== BDF1 (Bromodomain-containing factor 1) in Saccharomyces cerevisiae [P35817] ==

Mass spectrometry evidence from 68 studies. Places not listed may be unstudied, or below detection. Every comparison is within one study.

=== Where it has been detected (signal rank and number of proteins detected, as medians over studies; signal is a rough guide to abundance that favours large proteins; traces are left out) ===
* cultured cells; #1400 of 3400 (60 studies, middle half 1100 to 1800)
* colonies; #1500 of 2500 (1 study)

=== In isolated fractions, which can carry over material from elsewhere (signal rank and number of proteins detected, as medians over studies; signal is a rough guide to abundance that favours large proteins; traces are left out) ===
* cultured cells, chromatin; #170 of 4300 (2 studies, 120 to 210)
* cultured cells, 78,000 g pellet; #320 of 2800 (1 study)
* cultured cells, 24,000 g pellet; #360 of 3400 (1 study)
* cultured cells, 12,000 g pellet; #430 of 3600 (1 study)
* cultured cells, nucleus; #440 of 3400 (1 study)
* cultured cells, 6,000 g pellet; #540 of 4000 (1 study)
* cultured cells, crude membranes; #550 of 3500 (1 study)
* cultured cells, 3,000 g pellet; #750 of 3900 (1 study)
* cultured cells, 1,000 g pellet; #760 of 3900 (1 study)

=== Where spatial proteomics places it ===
* nucleus; yeast cells

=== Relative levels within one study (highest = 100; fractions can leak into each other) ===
* fractions of cultured cells: crude membranes 100, whole 100, ER membranes, Rtn1 immunoisolation 93, carbonate-washed membranes 28
* fractions of cultured cells: 24,000 g pellet 100, 78,000 g pellet 97, 12,000 g pellet 83, 6,000 g pellet 81, down to cytosol 29

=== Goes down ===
* Zeocin vs untreated, in wild-type cells, in chromatin fraction of alpha-factor G1-arrested Saccharomyces cerevisiae cells: 3.2x (n=3)
* UPF3 deletion vs wild type, in Saccharomyces cerevisiae cells: 1.5x (n=4)

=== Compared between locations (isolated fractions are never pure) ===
* Elo3-isolated ER membranes vs whole cell lysate, in Saccharomyces cerevisiae cells expressing Elo3 bait grown in SCD complete medium: 2.9x lower (n=3)
* Rtn1-isolated ER membranes vs whole cell lysate, in Saccharomyces cerevisiae cells expressing Rtn1 bait grown in SCD complete medium: 3x lower (n=3)

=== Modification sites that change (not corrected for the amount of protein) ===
* S269 phosphorylation (P35817): starvation vs exponential growth, in Saccharomyces cerevisiae BY4741 cells: 5.8x higher (n=2)
* S270 phosphorylation (P35817): PKA inhibitor vs untreated, in exponential growth, in Saccharomyces cerevisiae cells grown in SD medium: 3.6x lower (n=3)
* S270 phosphorylation (P35817): PKA inhibitor vs untreated, under heat shock, in Saccharomyces cerevisiae cells grown in SD medium: 3.2x lower (n=3)
* S270 phosphorylation (P35817): heat shock vs exponential growth, both untreated, in Saccharomyces cerevisiae cells grown in SD medium: 2.7x lower (n=3)
* S270 phosphorylation (P35817): starvation vs exponential growth, in Saccharomyces cerevisiae BY4741 cells: 1.5x higher (n=2)
* S429 phosphorylation (P35817): starvation vs exponential growth, in Saccharomyces cerevisiae BY4741 cells: 2.3x lower (n=2)
* S612 phosphorylation (P35817): nitrogen starvation vs exponential growth, wild type, in Saccharomyces cerevisiae wild-type cells grown in synthetic dextrose complete medium: 3.9x lower (n=6)
* S612 phosphorylation (P35817): starvation vs exponential growth, in Saccharomyces cerevisiae BY4741 cells: 2.2x lower (n=2)
* S615 phosphorylation (P35817): 8 days of starvation vs exponential growth, both untreated, in Saccharomyces cerevisiae cells grown in SD medium: 18x lower (n=3)
* S615 phosphorylation (P35817): starvation vs exponential growth, in Saccharomyces cerevisiae BY4741 cells: 2.6x lower (n=2)
* S621 phosphorylation (P35817): nitrogen starvation vs exponential growth, wild type, in Saccharomyces cerevisiae wild-type cells grown in synthetic dextrose complete medium: 1.8x higher (n=6)
* S626 phosphorylation (P35817): starvation vs exponential growth, in Saccharomyces cerevisiae BY4741 cells: 5.1x higher (n=2)
* T5 phosphorylation (P35817): starvation vs exponential growth, in Saccharomyces cerevisiae BY4741 cells: 4.1x higher (n=2)